Schizosaccharomyces pombe hom3 (Aspartokinase)

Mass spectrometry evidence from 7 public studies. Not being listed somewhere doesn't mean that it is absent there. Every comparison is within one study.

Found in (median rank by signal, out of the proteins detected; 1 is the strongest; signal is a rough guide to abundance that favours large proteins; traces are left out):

cultured cells	#420 of 1800 (4 studies, 340 to 540)

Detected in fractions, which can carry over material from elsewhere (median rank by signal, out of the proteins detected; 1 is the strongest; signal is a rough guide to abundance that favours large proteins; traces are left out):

cultured cells, culture medium	#310 of 2800 (1 study)

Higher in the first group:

culture medium of Schizosaccharomyces pombe cells grown in defined synthetic medium for 12 h | phosphate starvation for 12 h vs phosphate-replete medium | 7-fold (n=3)

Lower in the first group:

fission yeast p41-nmt1:slp1 cells grown in EMM | thiamine (4 h, slp1 repression) vs 0 h | 1.7-fold (n=4)
fission yeast p41-nmt1:slp1 cells grown in EMM | thiamine (5 h, slp1 repression) vs 0 h | 1.6-fold (n=4)
fission yeast p41-nmt1:slp1 cells grown in EMM | thiamine (6 h, slp1 repression) vs 0 h | 1.7-fold (n=4)
Schizosaccharomyces pombe whole-cell lysates | phosphate-free medium for 8 h vs before starvation | 1.6-fold
Schizosaccharomyces pombe whole-cell lysates | phosphate-free medium for 12 h vs before starvation | 1.9-fold
Schizosaccharomyces pombe whole-cell lysates | phosphate-free medium for 24 h vs before starvation | 2.3-fold

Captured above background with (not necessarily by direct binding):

anti-GFP pull-downs from Schizosaccharomyces pombe cells | Epe1ΔN150-GFP pull-down vs untagged control | quantified only in Epe1ΔN150-GFP (n=3)